## flgM, Negative regulator of flagellin synthesis in Bacillus subtilis

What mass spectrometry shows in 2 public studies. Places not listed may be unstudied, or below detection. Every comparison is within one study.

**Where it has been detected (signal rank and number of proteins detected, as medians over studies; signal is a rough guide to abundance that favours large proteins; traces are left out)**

cultured cells [no. 1200 of 1800 (1 study)]

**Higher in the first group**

Bacillus subtilis PY79 wild-type cells; 3% ethanol (60 min) vs untreated: 2.1-fold (n=3)
Bacillus subtilis PY79 cells with clean deletion of rsbRA-rsbS and all other stressosome components; 3% ethanol (60 min) vs untreated, in stressosome deletion strain: 4.2-fold (n=3)
Bacillus subtilis PY79 cells with stop codons in rsbRA and rsbS and deletion of other stressosome components; 3% ethanol (60 min) vs untreated, in rsbRA/rsbS stop-codon strain: 3.9-fold (n=3)